Title: ymfM (Uncharacterized membrane protein YmfM) in Bacillus subtilis [O31771]

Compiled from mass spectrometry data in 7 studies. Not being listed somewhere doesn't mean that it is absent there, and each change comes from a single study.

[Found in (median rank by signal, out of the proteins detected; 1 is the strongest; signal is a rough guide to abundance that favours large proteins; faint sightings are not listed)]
spores  no. 320 of 1300 (1 study)
pellicle biofilm  no. 750 of 2500 (1 study)
cultured cells  no. 740 of 1700 (4 studies, 540 to 770)
spores and germinating cells  no. 760 of 1500 (1 study)

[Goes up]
60 min at 54 °C vs before heat shock, ymcA deletion [Bacillus subtilis cultures grown in LB medium at 37 °C]: 2.2-fold (n=3)